# DREB2D, Dehydration-responsive element-binding protein 2D, Arabidopsis thaliana

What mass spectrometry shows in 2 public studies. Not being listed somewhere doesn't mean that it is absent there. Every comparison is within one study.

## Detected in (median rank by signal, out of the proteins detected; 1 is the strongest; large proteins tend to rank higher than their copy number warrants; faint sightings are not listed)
seed: rank 3000 of 7800 (1 study)

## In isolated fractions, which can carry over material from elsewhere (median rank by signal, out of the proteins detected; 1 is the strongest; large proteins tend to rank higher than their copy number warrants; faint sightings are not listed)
seed, polysomes: rank 1000 of 5300 (1 study)

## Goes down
imbibed (48 h) vs after-ripened seeds, monosomal fraction [seeds of Arabidopsis thaliana accession Col-0]: quantified only in Col AR mono (n=3)
imbibed (48 h) vs freshly harvested seeds, polysomal fraction [seeds of Arabidopsis thaliana accession Col-0]: quantified only in Col FH poly (n=3)
imbibed (48 h) vs after-ripened seeds, monosomal fraction [seeds of Arabidopsis thaliana accession Cvi-0]: quantified only in Cvi AR mono (n=3)